Equus caballus SKIC8, Isoform of A0A9L0T8K6, SKI8 subunit of superkiller complex

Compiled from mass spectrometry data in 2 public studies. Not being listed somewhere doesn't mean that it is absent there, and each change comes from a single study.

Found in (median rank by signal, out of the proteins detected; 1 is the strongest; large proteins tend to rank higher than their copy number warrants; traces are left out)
right atrium [no. 1300 of 3000 (1 study)]
left ventricle [no. 1300 of 2700 (1 study)]
left atrium [no. 1400 of 3100 (1 study)]
myofibroblasts [no. 2100 of 3200 (1 study)]